== Epididymis secretory protein Li 112 (HEL-S-112) in Homo sapiens ==

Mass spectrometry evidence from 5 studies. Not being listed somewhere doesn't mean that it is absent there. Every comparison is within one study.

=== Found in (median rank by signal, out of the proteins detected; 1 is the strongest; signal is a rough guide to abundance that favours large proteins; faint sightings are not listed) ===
• coronary artery smooth muscle cells  no. 440 of 3600 (2 studies, 370 to 520)
• mitral valve  no. 240 of 780 (1 study)
• liver microtissues  no. 640 of 1300 (1 study)
• hTERT-BJ-5ta fibroblasts  no. 970 of 2300 (1 study)